## MGAL_10B038217 – Vacuolar proton pump subunit B, Mytilus galloprovincialis [A0A8B6E240]

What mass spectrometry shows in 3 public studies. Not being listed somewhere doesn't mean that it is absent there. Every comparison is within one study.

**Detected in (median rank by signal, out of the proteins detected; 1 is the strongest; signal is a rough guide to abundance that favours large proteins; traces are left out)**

* hemocytes  #210 of 1100 (1 study)
* gill  #620 of 3600 (1 study)
* oocytes  #570 of 2700 (1 study)